## KIN7E, Kinesin-like protein KIN-7E in Arabidopsis thaliana

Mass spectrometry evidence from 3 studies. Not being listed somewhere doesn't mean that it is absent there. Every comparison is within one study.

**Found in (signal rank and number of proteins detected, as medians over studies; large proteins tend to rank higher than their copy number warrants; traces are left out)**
- root — rank 2100 of 6200 (2 studies, 190 to 4100)

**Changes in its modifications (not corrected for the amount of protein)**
- K182 ubiquitination (K-ε-GG) (F4IGL2): 10-day-old Arabidopsis thaliana seedlings | dexamethasone (10 µM, 6 h, VND7 induction) vs mock, in VND7-VP16-GR line | 3.9× higher (n=4)
- K607 ubiquitination (K-ε-GG) (F4IGL2): 10-day-old Arabidopsis thaliana seedlings | dexamethasone (10 µM, 6 h, VND7 induction) vs mock, in VND7-VP16-GR line | quantified only in VND7 DEX (n=4)
- K649 ubiquitination (K-ε-GG) (F4IGL2): 10-day-old Arabidopsis thaliana seedlings | dexamethasone (10 µM, 6 h, VND7 induction) vs mock, in VND7-VP16-GR line | 7.1× higher (n=4)
- K660 ubiquitination (K-ε-GG) (F4IGL2): 10-day-old Arabidopsis thaliana seedlings | dexamethasone (10 µM, 6 h, VND7 induction) vs mock, in VND7-VP16-GR line | 7.7× higher (n=4)